== fadD26, Long-chain-fatty-acid--AMP ligase FadD26 in Mycobacterium tuberculosis [P9WQ43] ==

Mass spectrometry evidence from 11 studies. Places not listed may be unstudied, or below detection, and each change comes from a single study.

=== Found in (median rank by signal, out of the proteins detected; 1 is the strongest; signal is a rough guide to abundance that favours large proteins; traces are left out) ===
* cultured cells  #820 of 2100 (9 studies, middle half 370 to 1100)

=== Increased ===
* Mycobacterium tuberculosis H37Rv cultures in Sauton's medium; zinc-limited vs zinc-replete medium: 10x (n=3)
* Mycobacterium tuberculosis H37Ra cells grown in 7H9 medium with OADC; corramycin (0.125x MIC, 5 d) vs DMSO: 2.5x (n=4)
* cell pellets of Mycobacterium tuberculosis cultures; streptomycin and telaprevir vs streptomycin alone: 1.6x (n=3)